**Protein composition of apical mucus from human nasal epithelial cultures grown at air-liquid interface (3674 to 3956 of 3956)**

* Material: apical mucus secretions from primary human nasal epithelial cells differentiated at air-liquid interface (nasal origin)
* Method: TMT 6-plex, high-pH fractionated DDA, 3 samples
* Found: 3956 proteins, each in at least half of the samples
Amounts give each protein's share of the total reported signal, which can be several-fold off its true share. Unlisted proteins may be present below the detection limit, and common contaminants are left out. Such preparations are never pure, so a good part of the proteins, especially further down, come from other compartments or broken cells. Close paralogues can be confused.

gene	accession	name	abundance (ppm)
MRPS15	P82914	Small ribosomal subunit protein uS15m	1.9
PSME4	Q14997	Proteasome activator complex subunit 4	1.9
ALG9	Q9H6U8	Alpha-1,2-mannosyltransferase ALG9	1.9
NRBP1	Q9UHY1	Nuclear receptor-binding protein	1.9
LMF2	Q9BU23	Lipase maturation factor 2	1.9
SH2D3A	Q9BRG2	SH2 domain-containing protein 3A	1.8
SYNRG	Q9UMZ2	Synergin gamma	1.8
MTIF2	P46199	Translation initiation factor IF-2, mitochondrial	1.8
SGTA	O43765	Small glutamine-rich tetratricopeptide repeat-containing protein alpha	1.8
PLEKHF1	Q96S99	Pleckstrin homology domain-containing family F member 1	1.8
CSNK2A2	P19784	Casein kinase II subunit alpha'	1.8
SPINT2	O43291	Kunitz-type protease inhibitor 2	1.8
ATP11A	P98196	Phospholipid-transporting ATPase IH	1.8
PGAP6	Q9HCN3	Post-GPI attachment to proteins factor 6	1.8
NDUFS4	O43181	NADH dehydrogenase [ubiquinone] iron-sulfur protein 4, mitochondrial	1.8
TOR1AIP1	Q5JTV8	Torsin-1A-interacting protein 1	1.8
AFAP1	Q8N556	Actin filament-associated protein 1	1.8
MAP4K5	Q9Y4K4	Mitogen-activated protein kinase kinase kinase kinase 5	1.8
ATP5MK	Q96IX5	ATP synthase F(0) complex subunit k, mitochondrial	1.8
MTX2	O75431	Metaxin-2	1.8
OGFOD3	Q6PK18	2-oxoglutarate and iron-dependent oxygenase domain-containing protein 3	1.8
PNLIPRP3	Q17RR3	Pancreatic lipase-related protein 3	1.8
SDK1	Q7Z5N4	Protein sidekick-1	1.8
XRCC4	Q13426	DNA repair protein XRCC4	1.8
BCKDK	O14874	Branched-chain alpha-ketoacid dehydrogenase kinase	1.8
FRYL	O94915	Protein furry homolog-like	1.8
LSM14A	Q8ND56	Protein LSM14 homolog A	1.8
GPX8	Q8TED1	Probable glutathione peroxidase 8	1.7
IFT88	Q13099	Intraflagellar transport protein 88 homolog	1.7
WDR26	Q9H7D7	WD repeat-containing protein 26	1.7
PCBD2	Q9H0N5	Pterin-4-alpha-carbinolamine dehydratase 2	1.7
FIBP	O43427	Acidic fibroblast growth factor intracellular-binding protein	1.7
AUP1	Q9Y679	Lipid droplet-regulating VLDL assembly factor AUP1	1.7
MBOAT2	Q6ZWT7	Membrane-bound glycerophospholipid O-acyltransferase 2	1.7
TBCC	Q15814	Tubulin-specific chaperone C	1.7
FAF1	Q9UNN5	FAS-associated factor 1	1.7
CTDP1	Q9Y5B0	RNA polymerase II subunit A C-terminal domain phosphatase	1.7
NDUFB9	Q9Y6M9	NADH dehydrogenase [ubiquinone] 1 beta subcomplex subunit 9	1.7
SART1	O43290	U4/U6.U5 tri-snRNP-associated protein 1	1.7
THUMPD3	Q9BV44	tRNA (guanine(6)-N(2))-methyltransferase THUMP3	1.7
PSPH	P78330	Phosphoserine phosphatase	1.7
FCHSD1	Q86WN1	F-BAR and double SH3 domains protein 1	1.7
MRPS5	P82675	Small ribosomal subunit protein uS5m	1.7
ARHGEF2	Q92974	Rho guanine nucleotide exchange factor 2	1.7
CYC1	P08574	Cytochrome c1, heme protein, mitochondrial	1.7
SLC12A7	Q9Y666	Solute carrier family 12 member 7	1.7
LIPG	Q9Y5X9	Endothelial lipase	1.7
WDR43	Q15061	WD repeat-containing protein 43	1.7
SRSF11	Q05519	Serine/arginine-rich splicing factor 11	1.6
ARFGAP1	Q8N6T3	ADP-ribosylation factor GTPase-activating protein 1	1.6
DHRSX	Q8N5I4	Polyprenol dehydrogenase	1.6
LMCD1	Q9NZU5	LIM and cysteine-rich domains protein 1	1.6
MAPK7	Q13164	Mitogen-activated protein kinase 7	1.6
PPP4R3A	Q6IN85	Serine/threonine-protein phosphatase 4 regulatory subunit 3A	1.6
PRXL2B	Q8TBF2	Prostamide/prostaglandin F synthase	1.6
TRMT1	Q9NXH9	tRNA (guanine(26)-N(2))-dimethyltransferase	1.6
TIMM50	Q3ZCQ8	Mitochondrial import inner membrane translocase subunit TIM50	1.6
EIF4E2	O60573	Eukaryotic translation initiation factor 4E type 2	1.6
CDHR4	A6H8M9	Cadherin-related family member 4	1.6
TM9SF2	Q99805	Transmembrane 9 superfamily member 2	1.6
PAFAH2	Q99487	Platelet-activating factor acetylhydrolase 2, cytoplasmic	1.5
MRE11	P49959	Double-strand break repair protein MRE11	1.5
PHLPP1	O60346	PH domain leucine-rich repeat-containing protein phosphatase 1	1.5
TOP2B	Q02880	DNA topoisomerase 2-beta	1.5
CHST11	Q9NPF2	Carbohydrate sulfotransferase 11	1.5
IRAK4	Q9NWZ3	Interleukin-1 receptor-associated kinase 4	1.5
CDKN2AIP	Q9NXV6	CDKN2A-interacting protein	1.5
NUP160	Q12769	Nuclear pore complex protein Nup160	1.5
CLPTM1	O96005	Putative lipid scramblase CLPTM1	1.5
NFASC	O94856	Neurofascin	1.5
XRN1	Q8IZH2	5'-3' exoribonuclease 1	1.5
SLC20A2	Q08357	Sodium-dependent phosphate transporter 2	1.5
RBCK1	Q9BYM8	RanBP-type and C3HC4-type zinc finger-containing protein 1	1.5
AGTRAP	Q6RW13	Type-1 angiotensin II receptor-associated protein	1.5
TMX3	Q96JJ7	Protein disulfide-isomerase TMX3	1.5
ZFAND2B	Q8WV99	AN1-type zinc finger protein 2B	1.5
HSPBP1	Q9NZL4	Hsp70-binding protein 1	1.5
ARHGAP44	Q17R89	Rho GTPase-activating protein 44	1.5
NUP153	P49790	Nuclear pore complex protein Nup153	1.5
ZFAND6	Q6FIF0	AN1-type zinc finger protein 6	1.5
ISCU	Q9H1K1	Iron-sulfur cluster assembly enzyme ISCU	1.5
BCKDHB	P21953	2-oxoisovalerate dehydrogenase subunit beta, mitochondrial	1.5
IFT74	Q96LB3	Intraflagellar transport protein 74 homolog	1.5
GRK6	P43250	G protein-coupled receptor kinase 6	1.5
ALS2CL	Q60I27	ALS2 C-terminal-like protein	1.4
GNL3	Q9BVP2	Guanine nucleotide-binding protein-like 3	1.4
UBXN4	Q92575	UBX domain-containing protein 4	1.4
RABEP1	Q15276	Rab GTPase-binding effector protein 1	1.4
DTX2	Q86UW9	Probable E3 ubiquitin-protein ligase DTX2	1.4
DPP8	Q6V1X1	Dipeptidyl peptidase 8	1.4
PDCL3	Q9H2J4	Phosducin-like protein 3	1.4
PIGT	Q969N2	GPI-anchor transamidase component PIGT	1.4
MRPL21	Q7Z2W9	Large ribosomal subunit protein bL21m	1.4
KIAA0930	Q6ICG6	Uncharacterized protein KIAA0930	1.4
AAMP	Q13685	Angio-associated migratory cell protein	1.4
TXNDC12	O95881	Thioredoxin domain-containing protein 12	1.4
COX6C	P09669	Cytochrome c oxidase subunit 6C	1.4
TPD52L1	Q16890	Tumor protein D53	1.4
PHKB	Q93100	Phosphorylase b kinase regulatory subunit beta	1.4
PCCB	P05166	Propionyl-CoA carboxylase beta chain, mitochondrial	1.4
ALG2	Q9H553	Alpha-1,3/1,6-mannosyltransferase ALG2	1.4
PON2	Q15165	Serum paraoxonase/arylesterase 2	1.4
THEM6	Q8WUY1	Protein THEM6	1.4
IGBP1	P78318	Immunoglobulin-binding protein 1	1.3
CYB5R4	Q7L1T6	Cytochrome b5 reductase 4	1.3
MBNL2	Q5VZF2	Muscleblind-like protein 2	1.3
SRP19	P09132	Signal recognition particle 19 kDa protein	1.3
NDUFB11	Q9NX14	NADH dehydrogenase [ubiquinone] 1 beta subcomplex subunit 11, mitochondrial	1.3
MON1B	Q7L1V2	Vacuolar fusion protein MON1 homolog B	1.3
SLC30A7	Q8NEW0	Zinc transporter 7	1.3
SH3BP2	P78314	SH3 domain-binding protein 2	1.3
CFAP298	P57076	Cilia- and flagella-associated protein 298	1.3
PRPF31	Q8WWY3	U4/U6 small nuclear ribonucleoprotein Prp31	1.3
PIK3R1	P27986	Phosphatidylinositol 3-kinase regulatory subunit alpha	1.3
PPP1R21	Q6ZMI0	Protein phosphatase 1 regulatory subunit 21	1.3
CDC73	Q6P1J9	Parafibromin	1.3
PRP4K	Q13523	Serine/threonine-protein kinase PRP4 homolog	1.3
PPIL4	Q8WUA2	Peptidyl-prolyl cis-trans isomerase-like 4	1.3
UNC93B1	Q9H1C4	Protein unc-93 homolog B1	1.3
INSR	P06213	Insulin receptor	1.3
CROT	Q9UKG9	Peroxisomal carnitine O-octanoyltransferase	1.3
RGS17	Q9UGC6	Regulator of G-protein signaling 17	1.3
FYB2	Q5VWT5	FYN-binding protein 2	1.3
NTAN1	Q96AB6	Protein N-terminal asparagine amidohydrolase	1.3
BAK1	Q16611	Bcl-2 homologous antagonist/killer	1.3
RSPH1	Q8WYR4	Radial spoke head 1 homolog	1.3
LRRC8A	Q8IWT6	Volume-regulated anion channel subunit LRRC8A	1.2
RNF223	E7ERA6	RING finger protein 223	1.2
STIM1	Q13586	Stromal interaction molecule 1	1.2
EXOSC9	Q06265	Exosome complex component RRP45	1.2
MYEF2	Q9P2K5	Myelin expression factor 2	1.2
NADK2	Q4G0N4	NAD kinase 2, mitochondrial	1.2
CCDC9	Q9Y3X0	Coiled-coil domain-containing protein 9	1.2
TM7SF2	O76062	Delta(14)-sterol reductase TM7SF2	1.2
BAG1	Q99933	BAG family molecular chaperone regulator 1	1.2
TRPM4	Q8TD43	Transient receptor potential cation channel subfamily M member 4	1.2
B9D1	Q9UPM9	B9 domain-containing protein 1	1.2
PTGS2	P35354	Prostaglandin G/H synthase 2	1.2
BBS1	Q8NFJ9	BBSome complex member BBS1	1.2
NEK9	Q8TD19	Serine/threonine-protein kinase Nek9	1.2
SLC22A5	O76082	Organic cation/carnitine transporter 2	1.2
RNMT	O43148	mRNA cap guanine-N(7) methyltransferase	1.2
HNRNPLL	Q8WVV9	Heterogeneous nuclear ribonucleoprotein L-like	1.2
PCM1	Q15154	Pericentriolar material 1 protein	1.2
SLC16A7	O60669	Monocarboxylate transporter 2	1.2
GLRX5	Q86SX6	Glutaredoxin-related protein 5, mitochondrial	1.2
KLHL22	Q53GT1	Kelch-like protein 22	1.2
GFM2	Q969S9	Ribosome-releasing factor 2, mitochondrial	1.2
NCKIPSD	Q9NZQ3	NCK-interacting protein with SH3 domain	1.1
GGA3	Q9NZ52	ADP-ribosylation factor-binding protein GGA3	1.1
USP25	Q9UHP3	Ubiquitin carboxyl-terminal hydrolase 25	1.1
RBPMS	Q93062	RNA-binding protein with multiple splicing	1.1
RPF2	Q9H7B2	Ribosome production factor 2 homolog	1.1
TGFBRAP1	Q8WUH2	Transforming growth factor-beta receptor-associated protein 1	1.1
PTDSS1	P48651	Phosphatidylserine synthase 1	1.1
FAM98C	Q17RN3	Protein FAM98C	1.1
PLEKHA6	Q9Y2H5	Pleckstrin homology domain-containing family A member 6	1.1
SLC38A1	Q9H2H9	Sodium-coupled neutral amino acid symporter 1	1.1
FKBP8	Q14318	Peptidyl-prolyl cis-trans isomerase FKBP8	1.1
PREB	Q9HCU5	Guanine nucleotide-exchange factor SEC12	1.1
UBE4B	O95155	Ubiquitin conjugation factor E4 B	1
GAN	Q9H2C0	Gigaxonin	1
IFT80	Q9P2H3	Intraflagellar transport protein 80 homolog	1
KLC3	Q6P597	Kinesin light chain 3	1
GALT	P07902	Galactose-1-phosphate uridylyltransferase	1
MYD88	Q99836	Myeloid differentiation primary response protein MyD88	1
MECR	Q9BV79	Enoyl-[acyl-carrier-protein] reductase, mitochondrial	1
SNED1	Q8TER0	Sushi, nidogen and EGF-like domain-containing protein 1	1
SNW1	Q13573	SNW domain-containing protein 1	0.99
MFN2	O95140	Mitofusin-2	0.99
MRPL47	Q9HD33	Large ribosomal subunit protein uL29m	0.99
PAMR1	Q6UXH9	Inactive serine protease PAMR1	0.98
AGAP3	Q96P47	Arf-GAP with GTPase, ANK repeat and PH domain-containing protein 3	0.97
REPS1	Q96D71	RalBP1-associated Eps domain-containing protein 1	0.97
TRADD	Q15628	Tumor necrosis factor receptor type 1-associated DEATH domain protein	0.97
HDAC11	Q96DB2	Histone deacetylase 11	0.96
TPST1	O60507	Protein-tyrosine sulfotransferase 1	0.96
FAT4	Q6V0I7	Protocadherin Fat 4	0.94
KLHDC7A	Q5VTJ3	Kelch domain-containing protein 7A	0.93
SMYD5	Q6GMV2	Protein-lysine N-trimethyltransferase SMYD5	0.93
SHROOM2	Q13796	Protein Shroom2	0.93
PSMG1	O95456	Proteasome assembly chaperone 1	0.92
HYI	Q5T013	Putative hydroxypyruvate isomerase	0.92
CSRP2	Q16527	Cysteine and glycine-rich protein 2	0.91
CCDC9B	Q6ZUT6	Coiled-coil domain-containing protein 9B	0.91
CIAO2B	Q9Y3D0	Cytosolic iron-sulfur assembly component 2B	0.9
ARHGAP10	A1A4S6	Rho GTPase-activating protein 10	0.89
ZFR	Q96KR1	Zinc finger RNA-binding protein	0.89
UQCRB	P14927	Cytochrome b-c1 complex subunit 7	0.89
PICK1	Q9NRD5	PRKCA-binding protein	0.89
FAM83F	Q8NEG4	Protein FAM83F	0.89
RETREG3	Q86VR2	Reticulophagy regulator 3	0.88
MTUS1	Q9ULD2	Microtubule-associated tumor suppressor 1	0.86
CA9	Q16790	Carbonic anhydrase 9	0.86
FKRP	Q9H9S5	Ribitol 5-phosphate transferase FKRP	0.84
ARIH2	O95376	E3 ubiquitin-protein ligase ARIH2	0.84
IL36G	Q9NZH8	Interleukin-36 gamma	0.84
RNF13	O43567	E3 ubiquitin-protein ligase RNF13	0.83
WFS1	O76024	Wolframin	0.83
EHBP1L1	Q8N3D4	EH domain-binding protein 1-like protein 1	0.82
DCAF7	P61962	DDB1- and CUL4-associated factor 7	0.81
GNPAT	O15228	Dihydroxyacetone phosphate acyltransferase	0.81
ABCB7	O75027	Iron-sulfur clusters transporter ABCB7, mitochondrial	0.8
TRIM22	Q8IYM9	E3 ubiquitin-protein ligase TRIM22	0.79
BIRC6	Q9NR09	Dual E2 ubiquitin-conjugating enzyme/E3 ubiquitin-protein ligase BIRC6	0.78
HID1	Q8IV36	Protein HID1	0.77
RPAP3	Q9H6T3	RNA polymerase II-associated protein 3	0.77
DNAJC9	Q8WXX5	DnaJ homolog subfamily C member 9	0.77
EEIG1	Q5T9C2	Early estrogen-induced gene 1 protein	0.77
SREK1	Q8WXA9	Splicing regulatory glutamine/lysine-rich protein 1	0.76
MRPL46	Q9H2W6	Large ribosomal subunit protein mL46	0.76
GABPB1	Q06547	GA-binding protein subunit beta-1	0.76
FOXK1	P85037	Forkhead box protein K1	0.75
PPIG	Q13427	Peptidyl-prolyl cis-trans isomerase G	0.75
IGF1R	P08069	Insulin-like growth factor 1 receptor	0.75
RAB17	Q9H0T7	Ras-related protein Rab-17	0.73
ATF1	P18846	Cyclic AMP-dependent transcription factor ATF-1	0.73
CYP2S1	Q96SQ9	Cytochrome P450 2S1	0.73
SH3TC2	Q8TF17	SH3 domain and tetratricopeptide repeat-containing protein 2	0.71
RSPH14	Q9UHP6	Radial spoke head 14 homolog	0.71
LAGE3	Q14657	EKC/KEOPS complex subunit LAGE3	0.7
FBN1	P35555	Fibrillin-1	0.7
RAB36	O95755	Ras-related protein Rab-36	0.7
MCAM	P43121	Cell surface glycoprotein MUC18	0.69
COQ9	O75208	Ubiquinone biosynthesis protein COQ9, mitochondrial	0.69
BRCC3	P46736	Lys-63-specific deubiquitinase BRCC36	0.68
GCDH	Q92947	Glutaryl-CoA dehydrogenase, mitochondrial	0.65
EXOSC7	Q15024	Exosome complex component RRP42	0.65
HDHD5	Q9BXW7	Haloacid dehalogenase-like hydrolase domain-containing 5	0.65
KIF3A	E1BKE3	Kinesin-like protein	0.65
EMC8	O43402	ER membrane protein complex subunit 8	0.63
SCD5	Q86SK9	Stearoyl-CoA desaturase 5	0.63
FTSJ3	Q8IY81	pre-rRNA 2'-O-ribose RNA methyltransferase FTSJ3	0.63
NCBP2	P52298	Nuclear cap-binding protein subunit 2	0.63
EHBP1	Q8NDI1	EH domain-binding protein 1	0.62
HS3ST3B1	Q9Y662	Heparan sulfate glucosamine 3-O-sulfotransferase 3B1	0.61
C1orf198	Q9H425	Uncharacterized protein C1orf198	0.61
LAYN	Q6UX15	Layilin	0.6
PTPN3	P26045	Tyrosine-protein phosphatase non-receptor type 3	0.6
CHCHD6	Q9BRQ6	MICOS complex subunit MIC25	0.59
RBM26	Q5T8P6	RNA-binding protein 26	0.59
TARS2	Q9BW92	Threonine--tRNA ligase, mitochondrial	0.59
ZFYVE1	Q9HBF4	Zinc finger FYVE domain-containing protein 1	0.57
SYNJ2BP	P57105	Synaptojanin-2-binding protein	0.57
C2CD5	Q86YS7	C2 domain-containing protein 5	0.56
EXOSC4	Q9NPD3	Exosome complex component RRP41	0.55
S100A12	P80511	Protein S100-A12	0.52
STRN	O43815	Striatin	0.52
PLEKHA5	Q9HAU0	Pleckstrin homology domain-containing family A member 5	0.52
PDXP	Q96GD0	Chronophin	0.49
ANKLE2	Q86XL3	Ankyrin repeat and LEM domain-containing protein 2	0.46
SOS2	Q07890	Son of sevenless homolog 2	0.45
POGLUT3	Q7Z4H8	Protein O-glucosyltransferase 3	0.45
FEN1	P39748	Flap endonuclease 1	0.44
USP10	Q14694	Ubiquitin carboxyl-terminal hydrolase 10	0.44
MRPS12	O15235	Small ribosomal subunit protein uS12m	0.43
SNRPA1	P09661	U2 small nuclear ribonucleoprotein A'	0.42
PRUNE1	Q86TP1	Exopolyphosphatase PRUNE1	0.42
ILKAP	Q9H0C8	Integrin-linked kinase-associated serine/threonine phosphatase 2C	0.41
TNS3	Q68CZ2	Tensin-3	0.41
COMMD4	Q9H0A8	COMM domain-containing protein 4	0.41
TRMT112	Q9UI30	Multifunctional methyltransferase subunit TRM112-like protein	0.4
TVP23B	Q9NYZ1	Golgi apparatus membrane protein TVP23 homolog B	0.4
YPEL5	P62699	Protein yippee-like 5	0.39
SEPHS2	Q99611	Selenide, water dikinase 2	0.38
NUDT16	Q96DE0	U8 snoRNA-decapping enzyme	0.33
TMEM126A	Q9H061	Transmembrane protein 126A	0.32
CD99	P14209	CD99 antigen	0.28
SDK2	Q58EX2	Protein sidekick-2	0.27
HSH2D	Q96JZ2	Hematopoietic SH2 domain-containing protein	0.27
KMT2B	Q9UMN6	Histone-lysine N-methyltransferase 2B	0.26
PIK3C2A	O00443	Phosphatidylinositol 4-phosphate 3-kinase C2 domain-containing subunit alpha	0.24
VAMP3	Q15836	Vesicle-associated membrane protein 3	0.23
ANKHD1	Q8IWZ3	Ankyrin repeat and KH domain-containing protein 1	0.21
MDK	P21741	Midkine	0.21
NCEH1	Q6PIU2	Neutral cholesterol ester hydrolase 1	0.18
EPN2	O95208	Epsin-2	0.17
ELP2	Q6IA86	Elongator complex protein 2	0.17
IMPACT	Q9P2X3	Protein IMPACT	0.17
MRPL39	Q9NYK5	Large ribosomal subunit protein mL39	0.16
MLPH	Q9BV36	Melanophilin	0.15
TBL2	Q9Y4P3	Transducin beta-like protein 2	0.15
CDS2	O95674	Phosphatidate cytidylyltransferase 2	0.14